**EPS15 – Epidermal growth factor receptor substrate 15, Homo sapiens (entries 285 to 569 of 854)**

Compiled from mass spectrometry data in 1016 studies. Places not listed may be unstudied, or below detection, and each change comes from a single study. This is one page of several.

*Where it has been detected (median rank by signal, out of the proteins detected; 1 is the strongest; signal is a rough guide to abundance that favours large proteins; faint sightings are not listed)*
HaCaT cells; rank 2200 of 7100 (4 studies, 910 to 2400)
kidney endothelial cells; rank 2400 of 8500 (1 study)
substantia nigra; rank 1900 of 5200 (1 study)
AMO-1 cells; rank 1900 of 5300 (1 study)
GSC456 glioblastoma stem cells; rank 2200 of 7000 (1 study)
C1R cells; rank 1300 of 2200 (1 study)
HepG2 cells; rank 2300 of 7400 (14 studies, middle half 1900 to 3800)
iPSC-derived astrocytes; rank 2200 of 6800 (4 studies, 1400 to 3700)
Calu-3 cells (Homo sapiens with Severe acute respiratory syndrome coronavirus 2); rank 2300 of 7400 (4 studies, 1300 to 3400)
MCF10A cells; rank 2100 of 6300 (7 studies, 1200 to 3600)
BT-20 cells; rank 2100 of 6000 (2 studies, 2000 to 2200)
WM239A cells; rank 2300 of 7200 (1 study)
cardiac endothelial cells; rank 2500 of 8400 (1 study)
AsPC-1 cells; rank 2000 of 5300 (2 studies, 1800 to 2100)
MDA-MB-231-LM2 cells; rank 2000 of 5600 (1 study)
melanoma; rank 2300 of 7300 (3 studies, 2100 to 2400)
circulating osteoprogenitor cells; rank 1400 of 2900 (1 study)
metastatic pancreatic ductal adenocarcinoma tumor; rank 2300 of 7000 (1 study)
aortic endothelial cells; rank 2100 of 6100 (2 studies, 2000 to 2300)
aortic valve; rank 1700 of 3800 (1 study)
NB4 cells; rank 1900 of 4900 (2 studies, 1600 to 2200)
JHOC-5 cells; rank 2200 of 6900 (2 studies, 2200 to 2300)
MelJuSo cells; rank 2200 of 6700 (1 study)
adrenal gland; rank 2300 of 6900 (2 studies, 1800 to 2800)
placenta barrier model; rank 2300 of 7000 (1 study)
pancreas; rank 2100 of 6200 (3 studies, 1800 to 3200)
liver metastasis; rank 2300 of 7000 (1 study)
colon organoids; rank 2000 of 5400 (2 studies, 1600 to 2400)
cerebral cortex; rank 2100 of 5600 (3 studies, 2000 to 2300)
MCF-7 cells; rank 2200 of 6100 (22 studies, middle half 1400 to 2700)
CD3+ T cells; rank 1500 of 3100 (1 study)
skeletal muscle fibers; rank 1500 of 2800 (2 studies, 1300 to 1600)
KCNR cells; rank 2600 of 8700 (1 study)
MOLM-13 cells; rank 2100 of 5800 (3 studies, 1600 to 2800)
HMy2.C1R cells; rank 2400 of 7700 (1 study)
HEK293T cells; rank 2100 of 5800 (31 studies, middle half 1700 to 2400)
OCI-AML2 cells; rank 2000 of 5200 (2 studies, 1900 to 2100)
HEK293 cells; rank 2300 of 6600 (39 studies, middle half 1700 to 2700)
Jurkat cells; rank 2200 of 6500 (15 studies, middle half 1900 to 2700)
iPSC-derived cardiomyocytes; rank 2200 of 6200 (5 studies, 1700 to 3400)
MDA-MB-231 cells; rank 2000 of 5200 (24 studies, middle half 1500 to 2500)
embryoid bodies; rank 2400 of 7200 (1 study)
EA.hy926 cells; rank 2500 of 7900 (2 studies, 2400 to 2600)
HAP1 cells; rank 2400 of 7100 (9 studies, middle half 2200 to 2900)
ileum; rank 1700 of 3500 (1 study)
NCI-H660 cells; rank 2700 of 9500 (1 study)
blood outgrowth endothelial cells; rank 2600 of 8300 (1 study)
NB1 cells; rank 2600 of 8300 (2 studies, 1900 to 3300)
LS1034 cells; rank 2500 of 7900 (1 study)
pancreatic neuroendocrine neoplasm; rank 2400 of 7000 (1 study)
SEM cells; rank 2600 of 8100 (1 study)
iPS cells; rank 2400 of 7100 (2 studies, 2100 to 2700)
T cells; rank 1800 of 4100 (4 studies, 1100 to 2200)
HPAF-II cells; rank 2000 of 4900 (1 study)
temporal artery; rank 1800 of 4200 (1 study)
thoracic aorta; rank 2400 of 6800 (1 study)
PeTa cells; rank 1700 of 3700 (1 study)
UMRC-2 cells; rank 1400 of 2400 (1 study)
CD8+ CAR-T cells; rank 2300 of 6400 (1 study)
adipocytes; rank 1800 of 3700 (2 studies, 1700 to 1800)
A375 cells; rank 2300 of 6000 (12 studies, middle half 2100 to 2600)
lentoid bodies; rank 2700 of 8700 (1 study)
Capan-2 cells; rank 2100 of 4900 (1 study)
HBLAK cells; rank 1400 of 2400 (1 study)
colon mucosa; rank 1900 of 4200 (3 studies, 1700 to 2000)
WaGa cells (Homo sapiens with Merkel cell polyomavirus); rank 1900 of 4200 (1 study)
interventricular septum; rank 2200 of 5400 (1 study)
A549 cells; rank 2500 of 7100 (20 studies, middle half 1800 to 3200)
chronic lymphocytic leukemia cells; rank 1800 of 3800 (3 studies, 1500 to 2100)
N/TERT keratinocytes; rank 2000 of 4700 (1 study)
occipital artery; rank 1900 of 4200 (1 study)
DU145 cells; rank 2300 of 6200 (2 studies, 1700 to 3000)
PC-3 cells; rank 2100 of 5200 (9 studies, middle half 1800 to 2400)
adipose tissue mast cells; rank 1600 of 3000 (1 study)
regulatory T cells; rank 1700 of 3100 (1 study)
induced regulatory T cells; rank 1800 of 3500 (1 study)
bronchial epithelial cells; rank 2200 of 5500 (1 study)
pelvis; rank 2200 of 5400 (1 study)
bronchial epithelial cells (Homo sapiens with Severe acute respiratory syndrome-related coronavirus); rank 2200 of 5400 (1 study)
RPMI-8226 cells; rank 2400 of 6200 (2 studies, 1900 to 2900)
activated CD4+ T cells; rank 1800 of 3400 (1 study)
bone marrow leukemic blasts; rank 1400 of 2200 (1 study)
carotid atherosclerotic plaque; rank 2000 of 4400 (1 study)
PNT1A cells; rank 2200 of 5300 (1 study)
skin organoid epidermis; rank 2500 of 7100 (1 study)
intestinal organoid monolayers (Homo sapiens with microbial community); rank 2400 of 6300 (1 study)
brain microvascular endothelial cells; rank 2100 of 4900 (5 studies, 1800 to 3500)
breast tumor; rank 1900 of 4100 (5 studies, 1300 to 2300)
gingival crevicular fluid (Homo sapiens with microbial community); rank 1500 of 2500 (1 study)
internal thoracic artery endothelial cells; rank 1700 of 3000 (1 study)
thymus; rank 1700 of 3100 (1 study)
transplanted colon organoids; rank 2100 of 4700 (1 study)
bronchial epithelial cells (Homo sapiens with Severe acute respiratory syndrome coronavirus 2); rank 2200 of 5400 (1 study)
T-REx-293 cells; rank 2600 of 7100 (2 studies, 2000 to 3100)
visceral adipose tissue; rank 1400 of 2300 (1 study)
H1299 cells; rank 2600 of 7300 (3 studies, 1900 to 3100)
astrocytes (Homo sapiens with Severe acute respiratory syndrome coronavirus 2); rank 2300 of 5600 (1 study)
prostate cancer organoids; rank 2600 of 7100 (1 study)
EGI-1 cells; rank 2300 of 5800 (1 study)
SGBS preadipocytes; rank 1600 of 2600 (1 study)
LOUCY cells; rank 1900 of 3600 (1 study)
THP-1 cells (Homo sapiens with Semliki Forest virus); rank 2200 of 4900 (1 study)
RPTEC/TERT1 cells; rank 1800 of 3300 (2 studies)
U-87 MG cells; rank 2700 of 7900 (2 studies, 2000 to 3500)
SNU-387 cells; rank 2500 of 6300 (2 studies, 2000 to 2900)
lung tumor; rank 2300 of 5700 (4 studies, 720 to 3000)
differentiated neural progenitor cells; rank 2400 of 5900 (1 study)
UPMD2 cells; rank 1800 of 3200 (1 study)
92-1 cells; rank 1700 of 2900 (1 study)
LP-1 cells; rank 2800 of 8100 (1 study)
RKO cells; rank 2600 of 7000 (5 studies, 1100 to 3400)
PL45 cells; rank 1600 of 2500 (1 study)
astrocytes (Homo sapiens with Human immunodeficiency virus 1 with Severe acute respiratory syndrome coronavirus 2); rank 2300 of 5600 (1 study)
293T cells (Homo sapiens with Severe acute respiratory syndrome coronavirus 2); rank 2700 of 7600 (1 study)
cardiac fibroblasts; rank 2000 of 3900 (1 study)
KURAMOCHI cells; rank 2200 of 5100 (1 study)
NT2-D1 cells; rank 2200 of 4800 (1 study)
low-density neutrophils; rank 1800 of 3200 (1 study)
infrarenal aorta; rank 1500 of 2300 (1 study)
KMS-34 cells; rank 2200 of 4700 (1 study)
pancreatic islets; rank 2200 of 4700 (3 studies, 1800 to 2500)
SIG-M5 cells; rank 2400 of 5800 (1 study)
A549 cells (Homo sapiens with Human adenovirus C serotype 5); rank 2400 of 5600 (1 study)
anterior lens capsule; rank 2300 of 5500 (1 study)
granulosa cells; rank 2200 of 4600 (3 studies, 1900 to 2900)
glioma stem cells; rank 2700 of 7000 (3 studies, 2200 to 3300)
HFF-1 cells (Homo sapiens with Monkeypox virus); rank 1800 of 3000 (1 study)
293T cells; rank 2800 of 7600 (1 study)
vertebra bone marrow; rank 2400 of 5400 (1 study)
PANC-1 and stellate cell co-culture; rank 1500 of 2200 (1 study)
low-grade serous ovarian carcinoma cell lines; rank 2400 of 5500 (1 study)
brain; rank 2300 of 5100 (3 studies, 2100 to 3800)
HCT116 cells; rank 2600 of 6300 (21 studies, middle half 2200 to 3400)
Caco-2 cells (Homo sapiens with Severe acute respiratory syndrome coronavirus 2); rank 2300 of 5200 (3 studies, 1600 to 3400)
CD34+ bone marrow cells; rank 2100 of 4100 (1 study)
Huh7 cells (Homo sapiens with Severe acute respiratory syndrome coronavirus 2); rank 2500 of 5900 (2 studies, 2000 to 3000)
A2780 cells; rank 2800 of 7300 (3 studies, 2300 to 2800)
SK-N-SH cells (Homo sapiens with Severe acute respiratory syndrome coronavirus 2); rank 2200 of 4600 (1 study)
conventional CD4+ T cells; rank 1800 of 3000 (1 study)
thyroid gland; rank 2100 of 4100 (2 studies, 1900 to 2300)
head and neck squamous cell carcinoma tumor; rank 3100 of 9200 (1 study)
enteroids; rank 2600 of 6300 (1 study)
LM3 cells; rank 2400 of 5300 (1 study)
SNU-423 cells; rank 2700 of 6600 (1 study)
22Rv1 cells; rank 2500 of 5600 (6 studies, 1000 to 3400)
SiHa cells (Homo sapiens with Human papillomavirus type 16); rank 2100 of 3900 (1 study)
astrocytes; rank 2500 of 5600 (1 study)
A431 cells; rank 2900 of 7900 (3 studies, 2900 to 3500)
patient-derived tumoroids; rank 2700 of 6600 (1 study)
VCaP cells; rank 2600 of 6300 (2 studies, 1700 to 3500)
urothelial tumor cells; rank 2000 of 3700 (1 study)
kidney cortex; rank 2600 of 6200 (1 study)
acute myeloid leukemia cells; rank 2200 of 4300 (1 study)
prostate cancer cells; rank 2800 of 7100 (3 studies, 760 to 4100)
HPNE cells; rank 2300 of 4900 (1 study)
MD55A3 cells; rank 2900 of 7700 (1 study)
high-grade glioma; rank 2300 of 4600 (1 study)
HUVEC-CS cells; rank 2600 of 5900 (1 study)
Huh1 cells; rank 2600 of 5900 (2 studies, 1400 to 3800)
SK-OV-3 cells; rank 2100 of 3900 (5 studies, 520 to 2700)
exocrine pancreas; rank 2600 of 5800 (2 studies, 2500 to 2600)
OPM-2 cells; rank 3000 of 8100 (1 study)
left ventricle; rank 2500 of 5600 (4 studies, 2400 to 3000)
CCRF-CEM cells; rank 2000 of 3600 (1 study)
iPSC-derived neurons; rank 2800 of 6900 (3 studies, 2400 to 4000)
meninges; rank 1900 of 3100 (1 study)
epidermis of skin equivalent; rank 2000 of 3700 (1 study)
gastric cancer cell lines; rank 2900 of 7500 (1 study)
HBEC3-KT cells; rank 2300 of 4600 (1 study)
colorectal tumor; rank 2400 of 5100 (4 studies, 2000 to 3200)
left atrium; rank 2500 of 5300 (1 study)
ABC-1 cells; rank 2000 of 3300 (1 study)
pancreatic duct-like organoids; rank 2400 of 5000 (2 studies, 2100 to 2700)
right atrium; rank 2500 of 5200 (2 studies, 2400 to 2500)
intestinal epithelial cell monolayers; rank 2500 of 5500 (1 study)
adipose-derived stem cells; rank 1900 of 3100 (1 study)
ovarian carcinoma; rank 2300 of 4400 (1 study)
Ishikawa cells; rank 2800 of 6800 (1 study)
iPSC-derived neural cells; rank 3100 of 8300 (1 study)
Mast97 cells; rank 3200 of 8700 (1 study)
placental villi; rank 2000 of 3200 (1 study)
MOLT-16 cells; rank 2000 of 3400 (1 study)
Huh7 cells; rank 3000 of 7500 (8 studies, middle half 2900 to 3200)
pancreatic cancer cells; rank 2900 of 7000 (2 studies, 2200 to 3600)
kidney; rank 2100 of 3600 (6 studies, 1200 to 2800)
skeletal muscle; rank 2300 of 4400 (4 studies, 930 to 2900)
prefrontal cortex; rank 3200 of 8500 (1 study)
urinary bladder; rank 2400 of 4600 (1 study)
EBC-1 cells; rank 2500 of 5000 (2 studies, 1800 to 3200)
P12-ICHIKAWA cells; rank 2000 of 3300 (1 study)
ALL-SIL cells; rank 2000 of 3300 (1 study)
OVCAR-3 cells; rank 3200 of 8700 (2 studies, 2100 to 4400)
Tig120 fibroblasts; rank 2100 of 3500 (1 study)
ERα-CALUX cells; rank 2400 of 4700 (1 study)
differentiated neurons; rank 2000 of 3200 (1 study)
pelvis bone marrow; rank 2600 of 5500 (1 study)
placental villi (Homo sapiens with Zika virus); rank 2000 of 3200 (1 study)
NCI-H838 cells; rank 2000 of 3100 (1 study)
cultured cancer cells; rank 3200 of 8300 (1 study)
MFM223 and MDA-MB-231 cells; rank 3000 of 6900 (1 study)
A431/CCKBR cells; rank 2100 of 3500 (1 study)
esophagus; rank 2700 of 5800 (3 studies, 1500 to 2800)
keratinocytes; rank 2300 of 4300 (3 studies, 2000 to 2400)
A549-ACE2 cells; rank 2600 of 5100 (3 studies, 1800 to 2800)
liver; rank 2500 of 4800 (16 studies, middle half 1800 to 2700)
neuroepithelial stem cells; rank 2000 of 3200 (1 study)
A549-ACE2 cells (Homo sapiens with Severe acute respiratory syndrome coronavirus 2); rank 2600 of 5200 (3 studies, 1600 to 3300)
iPSC-derived myoblasts; rank 2700 of 5700 (1 study)
Flp-In 293 cells; rank 3100 of 7700 (1 study)
DLD-1 cells; rank 2900 of 6600 (5 studies, 2400 to 4100)
SW620 cells; rank 3100 of 7300 (2 studies, 3100 to 3200)
KM12 cells; rank 3000 of 6700 (1 study)
Calu-3 cells; rank 3100 of 7400 (2 studies, 2500 to 3700)
SH-SY5Y cells; rank 3200 of 7500 (11 studies, middle half 2600 to 3500)
SW480 cells; rank 3300 of 7900 (5 studies, 2500 to 4300)
OKF6/TERT1 cells; rank 2400 of 4100 (1 study)
neural stem cells; rank 3400 of 8400 (2 studies, 2700 to 4100)
neural progenitor cells; rank 3200 of 7300 (3 studies, 2700 to 4200)
skull bone marrow; rank 2500 of 4300 (1 study)
ChiPS4 cells; rank 2300 of 3900 (1 study)
SUP-T1 cells; rank 2100 of 3100 (1 study)
LPS141 cells; rank 3000 of 6600 (1 study)
choroid plexus organoids; rank 3000 of 6300 (1 study)
HGEK-16 gingival keratinocytes (Homo sapiens with Aggregatibacter aphrophilus with Aggregatibacter actinomycetemcomitans); rank 2200 of 3300 (1 study)
cerebellum; rank 2000 of 2900 (1 study)
DAOY cells; rank 2900 of 5900 (2 studies, 2500 to 3200)
BT-474 cells; rank 2900 of 5800 (4 studies, 1400 to 3800)
SK-MEL-2 cells; rank 3000 of 6600 (1 study)
umbilical vein endothelial cells; rank 2900 of 5900 (3 studies, 2000 to 3200)
myocardium; rank 2900 of 6000 (1 study)
tear fluid; rank 2100 of 3200 (2 studies, 2100 to 2200)
iPSC-derived midbrain dopaminergic neurons; rank 3100 of 6800 (2 studies, 1200 to 5000)
AC16 cells; rank 3000 of 6500 (2 studies, 2900 to 3100)
A549 cells (Homo sapiens with Severe acute respiratory syndrome coronavirus 2); rank 2900 of 6000 (2 studies, 2600 to 3200)
OV81.2 cells; rank 3200 of 7200 (1 study)
BT40 cells; rank 2600 of 4600 (1 study)
telencephalic organoids; rank 2900 of 5900 (1 study)
jejunal enterocytes; rank 3000 of 6200 (1 study)
A549 cells (Homo sapiens with Influenza A virus); rank 3200 of 7100 (4 studies, 3100 to 3700)
induced pluripotent stem cells; rank 3300 of 7800 (11 studies, middle half 3000 to 3800)
Huh7 cells (Homo sapiens with MERS coronavirus); rank 3100 of 6900 (1 study)
SW1463 cells; rank 3500 of 8600 (1 study)
hESC-derived organoids; rank 3200 of 7200 (1 study)
pancreatic tumor epithelium; rank 2100 of 3200 (1 study)
HMEC-1 cells; rank 2200 of 3300 (1 study)
urothelial tumoroids; rank 2400 of 3800 (1 study)
pheochromocytoma cells; rank 2300 of 3600 (1 study)
HGEK-16 gingival keratinocytes (Homo sapiens with Aggregatibacter aphrophilus); rank 2200 of 3300 (1 study)
PEER cells; rank 2200 of 3400 (1 study)
HGEK-16 gingival keratinocytes; rank 2100 of 3100 (1 study)
glioblastoma tumor; rank 2200 of 3100 (1 study)
HGEK-16 gingival keratinocytes (Homo sapiens with Aggregatibacter actinomycetemcomitans); rank 2200 of 3300 (1 study)
hepatocytes; rank 2300 of 3500 (5 studies, 740 to 2600)
BxPC-3 cells; rank 2200 of 3400 (2 studies, 2200 to 2300)
HSB-2 cells; rank 2200 of 3300 (1 study)
HK-2 cells (Homo sapiens with Severe acute respiratory syndrome coronavirus 2); rank 2600 of 4300 (1 study)
LGG275 astrocytoma cells; rank 2800 of 5300 (1 study)
Hep3B2.1-7 cells; rank 3100 of 6600 (1 study)
H4 cells; rank 2800 of 5100 (1 study)
QH cells; rank 2300 of 3500 (1 study)
right atrial appendage; rank 2400 of 3900 (1 study)
BLM cells; rank 3400 of 7700 (1 study)
AC16 cells (Homo sapiens with Severe acute respiratory syndrome coronavirus 2); rank 2600 of 4400 (1 study)
SK-MEL-147 cells; rank 3500 of 8000 (1 study)
iPSC-derived cardiac cells; rank 3200 of 6800 (1 study)
diffuse intrinsic pontine glioma cells; rank 2500 of 4100 (1 study)
RCC4 cells; rank 3100 of 6300 (1 study)
CHME3 cells; rank 2400 of 3800 (1 study)
hippocampus; rank 2600 of 4200 (3 studies, 1500 to 3200)
myotubes; rank 2800 of 4800 (1 study)
glioblastoma stem cells; rank 2300 of 3400 (1 study)
KARPAS-45 cells; rank 2300 of 3400 (1 study)
CaOV3 cells; rank 2800 of 5000 (1 study)
NCI-H1650 cells; rank 2300 of 3300 (1 study)
colon; rank 2700 of 4400 (5 studies, 380 to 3000)
primary hepatocytes; rank 3000 of 5400 (2 studies, 2800 to 3100)
HMC3 cells; rank 3600 of 8100 (2 studies, 3200 to 4000)
Huh7 cells (Homo sapiens with SARS coronavirus); rank 3300 of 6500 (1 study)
Merkel cell carcinoma xenograft tumor (Homo sapiens with Mus musculus); rank 4200 of 11000 (1 study)
colorectal adenoma; rank 2900 of 5200 (2 studies, 2500 to 3400)
medulloblastoma; rank 3600 of 7700 (2 studies, 2700 to 4400)
hepatocyte spheroids; rank 2500 of 3700 (1 study)
Flp-In T-REx 293 cells; rank 3800 of 8300 (1 study)
OVSAHO cells; rank 2900 of 5000 (1 study)
OE33 cells; rank 2800 of 4600 (2 studies, 2400 to 3200)